**CHLRE_08g375050v5 – Uncharacterized protein, Chlamydomonas reinhardtii**

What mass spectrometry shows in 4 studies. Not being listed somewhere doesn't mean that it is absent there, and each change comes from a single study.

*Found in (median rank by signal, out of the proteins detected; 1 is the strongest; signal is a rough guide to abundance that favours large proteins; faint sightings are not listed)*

* cultured cells | #3800 of 7400 (2 studies, 2000 to 5600)

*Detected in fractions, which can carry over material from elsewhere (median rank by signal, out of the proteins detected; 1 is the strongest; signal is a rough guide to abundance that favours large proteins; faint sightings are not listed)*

* cultured cells, cilia | #41 of 820 (1 study)
* cilia | #230 of 1100 (1 study)